# Homo sapiens ZNF362 (Zinc finger protein 362)

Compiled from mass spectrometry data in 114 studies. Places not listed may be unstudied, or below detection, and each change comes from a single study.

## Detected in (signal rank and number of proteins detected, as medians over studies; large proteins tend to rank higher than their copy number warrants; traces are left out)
- cancer cell lines — no. 2300 of 7300 (1 study)
- COR-L24 cells — no. 2800 of 8500 (1 study)
- lentoid bodies — no. 3100 of 8700 (1 study)
- D283 Med cells — no. 3500 of 9600 (1 study)
- CD4+ T cells — no. 3300 of 7700 (1 study)
- kidney organoids — no. 2300 of 3500 (1 study)
- SH-SY5Y cells — no. 3500 of 7500 (6 studies, 2300 to 4400)
- NCI-H660 cells — no. 4000 of 9500 (1 study)
- skin tumor — no. 3400 of 6500 (1 study)
- HEK293T cells (Homo sapiens with Severe acute respiratory syndrome coronavirus 2) — no. 3300 of 5200 (1 study)
- neural progenitor cells — no. 4100 of 7500 (2 studies, 3400 to 4900)
- iPSC-derived endothelial cells — no. 3900 of 6700 (1 study)
- cortical organoids — no. 3300 of 4800 (1 study)
- A549 cells — no. 4300 of 7600 (2 studies, 4200 to 4500)
- HepG2 cells — no. 4500 of 8200 (3 studies, 3100 to 5600)
- hESC-derived organoids — no. 4300 of 7200 (1 study)
- TEX cells — no. 4200 of 6800 (1 study)
- SK-N-BE(2) cells — no. 3800 of 5600 (1 study)
- HEK293T cells — no. 4600 of 7800 (5 studies, 3300 to 6000)
- MDA-MB-468 cells — no. 4900 of 8800 (2 studies, 4200 to 5600)
- induced neurons — no. 4700 of 8000 (2 studies, 3700 to 5700)
- iPSC-derived retinal pigment epithelium — no. 4600 of 7600 (1 study)
- neurons — no. 4000 of 5800 (1 study)
- HEK293 cells — no. 4900 of 8200 (5 studies, 3200 to 5900)
- iPSC-derived cardiomyocytes — no. 5700 of 11000 (1 study)
- SEM cells — no. 4900 of 8100 (1 study)
- CD34+ hematopoietic stem/progenitor cells — no. 4600 of 7000 (1 study)
- medulloblastoma — no. 5000 of 8200 (1 study)
- iPSC-derived midbrain progenitor cells — no. 4500 of 6700 (1 study)
- Jurkat cells — no. 5100 of 8300 (2 studies)
- medulloblastoma tumor — no. 5100 of 8300 (1 study)
- TT cells — no. 5000 of 8100 (1 study)
- N/TERT-1 keratinocytes — no. 4600 of 6900 (1 study)
- HAP1 cells — no. 4800 of 7100 (3 studies, 4200 to 5100)
- mobilized peripheral blood CD34+ cells — no. 5300 of 8300 (1 study)
- iPSC-derived neural cells — no. 5300 of 8300 (1 study)
- embryoid bodies — no. 5000 of 7200 (1 study)
- iPSC-derived dopaminergic neurons — no. 5600 of 8800 (1 study)
- induced pluripotent stem cells — no. 5400 of 8000 (4 studies, 3200 to 5500)
- HaCaT cells — no. 5500 of 8400 (1 study)
- MD55A3 cells — no. 5300 of 7700 (1 study)
- Merkel cell carcinoma xenograft tumor (Homo sapiens with Mus musculus) — no. 6400 of 11000 (1 study)
- trophectoderm-like cells — no. 5900 of 8600 (1 study)
- Flp-In T-REx 293 cells — no. 5800 of 8300 (1 study)
- Huh7 cells — no. 7000 of 11000 (1 study)

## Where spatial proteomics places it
- nucleus — NCI-H727 cells, HEK293 cells, iNeurons
- nucleus, including speckles — HCC827 cells, MCF7 cells

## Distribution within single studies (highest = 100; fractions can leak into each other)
- autonomic ganglia cancer cell lines 100, bone cancer cell lines 98, prostate cancer cell lines 54, soft tissue cancer cell lines 54, down to pleura cancer cell lines 17
- HCC1187 cells 100, HCC1569 cells 75, HCC70 cells 70, MCF7 cells 66, down to SK-BR-3 cells 33
- MDA-MB-468 cells 100, HCC1937 cells 83, MDA-MB-453 cells 76, SUM185PE cells 76, down to HCC1599 cells 45
- COG-LL-394h cells 100, COG-LL-355h cells 97, NALM-16 cells 96, RPMI-8402 cells 92, down to TANOUE cells 27
- COR-L24 cells 100, TT cells 23, KYSE-270 cells 8, SU.86.86 cells 3
- SNU-182 cells 100, HepG2 cells 34, Huh7 cells 22, PH5CH hepatocytes 18, down to HuH-1 cells 10
- SNU-182 cells 100, HepG2 cells 34, Huh7 cells 22, PH5CH cells 18, down to HuH-1 cells 10
- fractions of neural stem cells: nucleus 100, cytosol 6, whole 6

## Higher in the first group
- human A431 epidermoid carcinoma cells | gefitinib (48 h) vs untreated, both with BCL6 siRNA | 1.8× (n=3)
- cultured human cells (FamC set) | Torin vs DMSO | 1.5× (n=4)
- cultured human cells (FamB set) | Torin vs DMSO | 2× (n=4)
- embryoid bodies differentiated from human hi12 iPSCs vs human hi12 induced pluripotent stem cells | embryoid bodies vs iPSCs | 2.4× (n=3)
- embryoid bodies differentiated from human HS980 embryonic stem cells vs human HS980 embryonic stem cells | embryoid body differentiation vs undifferentiated stem cells | 1.3× (n=3)
- H9 human embryonic stem cells differentiating into induced neurons by NGN2 induction | day 1 vs day 0 of neuronal differentiation | 1.3× (n=2)
- H9 human embryonic stem cells differentiating into induced neurons by NGN2 induction | day 2 vs day 0 of neuronal differentiation | 1.6× (n=2)
- H9 human embryonic stem cells differentiating into induced neurons by NGN2 induction | day 4 vs day 0 of neuronal differentiation | 2.1× (n=2)
- H9 human embryonic stem cells differentiating into induced neurons by NGN2 induction | day 6 vs day 0 of neuronal differentiation | 2.4× (n=2); this study has 5 more such comparisons
- human induced pluripotent stem cells 201B7 vs human dermal fibroblasts HDF1388 in culture | iPSC 201B7 vs parental dermal fibroblasts | 1.9× (n=3)
- human iPSC-derived endothelial cells vs human induced pluripotent stem cells | iPSC-derived endothelial cells (day 21) vs undifferentiated iPSCs | 6.5× (n=3)
- human induced pluripotent stem cells differentiated into keratinocytes in culture | day 17 of differentiation vs day 0 | 1.7× (n=5)
- human KOLF2.1J iPSCs differentiated into neurons in culture | day 3 of neuronal differentiation vs undifferentiated iPSCs | 2.6× (n=5)
- human KOLF2.1J iPSCs differentiated into neurons in culture | day 7 of neuronal differentiation vs undifferentiated iPSCs | 1.9× (n=5)
- human NGN3-inducible iPSC-derived neurons (NGN3m line) differentiated in culture | day 5 vs day 3 of doxycycline-induced NGN3 differentiation | 2.4× (n=3)
- human Ff-I01 iPSCs differentiated into hepatocyte-like cells in 2D culture | day 11 of differentiation vs day 0 iPSCs | 2.1× (n=3)
- human Ff-I01 iPSCs differentiated into hepatocyte-like cells in 2D culture | day 13 of differentiation vs day 0 iPSCs | 1.7× (n=3)
- early-stage non-small cell lung cancer tumours | large cell neuroendocrine carcinoma vs adenocarcinoma | 1.4× (n=10)
- human MCF7 breast cancer cells | long-term estrogen deprivation vs parental regular medium | 2.3× (n=3)
- human OCI-Ly8 diffuse large B cell lymphoma cells | DOT1L inhibitor plus EZH2 inhibitor vs DMSO | 1.5× (n=4)
- human SH-SY5Y neuroblastoma cells | differentiated vs undifferentiated, wild type | 3.3× (n=3)

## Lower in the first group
- primary B cells isolated from human peripheral blood and cultured | EBV infection (2 days) vs uninfected | 2.2× (n=3)
- primary B cells isolated from human peripheral blood and cultured | EBV infection (4 days) vs uninfected | 1.9× (n=3)
- primary B cells isolated from human peripheral blood and cultured | EBV infection (7 days) vs uninfected | 1.7× (n=3)
- primary B cells isolated from human peripheral blood and cultured | EBV infection (14 days) vs uninfected | 1.7× (n=3)
- primary B cells isolated from human peripheral blood and cultured | EBV infection (28 days) vs uninfected | 2.3× (n=3)
- patient-derived GNS166 glioma stem cells cultured as adherent neural stem cell cultures | 5 µM FRB44 vs untreated | quantified only in Control (n=4)
- human HEK293 Flp-In T-REx cells with tetracycline-induced KRAS-APEX2 fusion | KRAS G13D vs wild-type KRAS expression | 2.8× (n=3)
- human HEK293 wild-type cells | hypoxia (1% O2, 1 week) vs normoxia (21% O2) | 2.2× (n=3)
- human HEK293T cells | MG132 vs DMSO in complete medium | 1.9× (n=4)
- human HEK293T cells | MG132 vs DMSO in cysteine-free medium | 1.7× (n=4)
- CD34-positive hematopoietic stem cells from mobilized peripheral blood of healthy donors, expanded in vitro | 14 days on 2D polystyrene vs day 0 | 1.9× (n=4)
- CD34-positive hematopoietic stem cells from mobilized peripheral blood of healthy donors, expanded in vitro | 14 days on 3D PDMS scaffolds vs day 0 | 1.8× (n=4)
- NP-40-insoluble fraction of human IMR90 lung fibroblasts | replicative senescent vs proliferative, both ATP-supplemented | 1.9× (n=4)
- proliferative early-passage human IMR90 lung fibroblasts | Inflachromene (5 days) vs untreated | quantified only in untreated (n=3)
- human IMR90 lung fibroblasts | replicative senescence vs proliferative cells | 2.1× (n=4)
- human IMR90 lung fibroblasts | replicative senescence vs proliferative, both treated with 8 uM Bortezomib for 4 h | 1.7× (n=4)
- human iPSC-derived cardiomyocytes | day 60 vs day 5 of maturation, cTnC D65A mutant | 4.9× (n=3)
- human JMSU1 bladder cancer cells | erdafitinib-resistant vs parental | 1.7× (n=3)
- human SH-SY5Y neuroblastoma cells | differentiation for 10 days vs undifferentiated, wild type | 2× (n=3)
- human U251 glioblastoma cells under continuous temozolomide treatment | temozolomide for 10 days vs untreated | 1.6× (n=5)
- human VL-17A cells (HepG2 derivative overexpressing alcohol dehydrogenase and CYP2E1) | 100 mM ethanol for 48 h vs untreated | 1.8× (n=5)

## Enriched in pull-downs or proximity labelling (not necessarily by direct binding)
- BirA fusion streptavidin pull-downs from human CTV-1 cells | PU.1-BirA vs NLS-BirA | 5.1× (n=3)
- BirA fusion streptavidin pull-downs from human CTV-1 cells | PU.1 ΔQ-BirA vs NLS-BirA | 3.6× (n=3)
- RNA pull-downs from nuclear extract of human cultured cells | AMANZI G RNA pull-down vs sense control RNA pull-down | 2.2× (n=3)
- streptavidin BioID pull-downs from human HEK293 T-REx Flp-In cells | METTL3-BirA* (C-terminal) pull-down vs BirA* alone | 2.2× (n=4)
- streptavidin pull-downs from human HEK293 cells | EHMT2-BirA*Flag pull-down vs BirA*Flag alone | 11× (n=3)
- streptavidin pull-downs from human HEK293 cells | tLT330-BirA*Flag pull-down vs BirA*Flag alone | 6.2× (n=3)
- streptavidin pull-downs from human HEK293T cells transiently expressing BirA* fusion proteins | BirA*-PHF21A pull-down vs BirA*-NLS | 2.7× (n=3)
- streptavidin pull-downs of biotinylated proteins from human HEK293T cells expressing miniTurbo fusions | MAFG miniTurbo pull-down (DMSO) vs NLS-miniTurbo control | quantified only in MAFG DMSO (n=2)
- ChIP pull-downs of crosslinked chromatin from human Jurkat cells | MYB ChIP vs IgG ChIP, both dTAG-treated | quantified only in dTAG MYB (n=4)
- streptavidin pull-downs of BioID fusions from human LNCaP cells | FOXA1-BioID vs GFP-BioID | 9.4× (n=3)
- streptavidin pull-downs of biotinylated proteins from human MRC-5/hTERT lung fibroblasts expressing TurboID fusions | IRF9-TurboID vs TurboID-GFP, both with IFN-α2 for 120 min | quantified only in IRF9 120 min (n=3)
- neutravidin pull-downs of biotinylated proteins from human NB4 cells expressing BirA ligase | C/EBPα p42-BirA vs BirA alone | 8.7× (n=8)
- neutravidin pull-downs of biotinylated proteins from human NB4 cells expressing BirA ligase | C/EBPα p30-BirA vs BirA alone | 10× (n=4)
- streptavidin pull-downs of newly synthesized extracellular matrix proteins from human NCI-H358 lung carcinoma cell tumoroids | Ac4GalNAz-labelled pull-down vs vehicle (DMSO) pull-down | quantified only in tumoroid Ac4GalNAz (n=4)
- streptavidin pull-downs of BioID fusions from human NCI-H660 cells | FOXA1-BioID vs GFP-BioID | 6.6× (n=3)
- streptavidin pull-downs of biotinylated proteins from human U-2 OS cells expressing TurboID-RPA2-mCherry-Cry2 vs streptavidin pull-downs of biotinylated proteins from human U-2 OS cells expressing TurboID-mCherry-Cry2 | TurboID-RPA2 dark vs TurboID-mCherry-Cry2 control | quantified only in RPA2 dark (n=6, technical repeats)
- streptavidin pull-downs from human U2OS cells expressing myc-BirA* constructs | myc-BirA*-TLE3 proximity labelling vs myc-BirA* alone | quantified only in TLE3 bait (n=2)
- streptavidin pull-downs of biotinylated proteins from human WM164 melanoma cells expressing TurboID | TurboID-MAFG proximity labeling vs TurboID-NLS control | 2.9× (n=3)

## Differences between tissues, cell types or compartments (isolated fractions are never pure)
- Homo sapiens CD4+ T cells | nucleus vs cytosol, resting cells | 8.3× higher (n=3)
- Homo sapiens HEK293F cells | nuclear fraction vs cytoplasmic fraction | quantified only in nucleus input (n=4)
- sorted cells of the IDH1-mutant astrocytoma-derived line LGG275 after growth factor withdrawal | CD44-negative GLAST-negative oligodendrocyte-like cells vs CD44-positive GLAST-positive astrocyte-like cells | 1.8× higher (n=3)
- human neural stem cells | nucleus vs whole cell input | 15× higher (n=4)
- human neural stem cells | nucleus vs cytosol | 16× higher (n=4)

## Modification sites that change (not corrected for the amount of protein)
- S404 phosphorylation (Q5T0B9): human MIA PaCa-2 cells | 10% serum (10 min) vs untreated | 2.5× lower (n=4)
- S404 phosphorylation (Q5T0B9): human SW-480 colorectal adenocarcinoma cells | LB-100 (4 µM, 12 h) vs untreated | 1.9× lower (n=4)
- S404 phosphorylation (Q5T0B9): human WM239a melanoma cells stably expressing BRAF V600E | trametinib (1 µM, 2 h) vs DMSO | 12× lower (n=4)
- S404 phosphorylation (Q5T0B9): human WM239a melanoma cells stably transfected with empty vector | 100 nM trametinib (2 h) vs DMSO | 15× lower (n=4)
- S410 phosphorylation (Q5T0B9): human NCI-H358 lung cancer cells | MRTX1257 (24 h) vs DMSO | 1.6× higher (n=4)
- S410 phosphorylation (Q5T0B9): human Jurkat T cells | activation for 6 h vs unstimulated | 1.6× lower (n=3)
- S410 phosphorylation (Q5T0B9): human OVCAR5 ovarian cancer cells | cisplatin for 24 h vs untreated, V5 control cells | quantified only in V5 cisplatin 24h (n=4)
- S410 phosphorylation (Q5T0B9): human pancreatic ductal adenocarcinoma cells | copanlisib (24 h) vs vehicle control (24 h) | 2.2× higher (n=3)
- S410 phosphorylation (Q5T0B9): human pancreatic ductal adenocarcinoma cells | copanlisib plus subasumstat (24 h) vs vehicle control (24 h) | 2× higher (n=3)
- S410 phosphorylation (Q5T0B9): human pluripotent stem cells differentiating into cerebral organoids | 8 days vs 0 min of differentiation | 1.9× higher (n=4)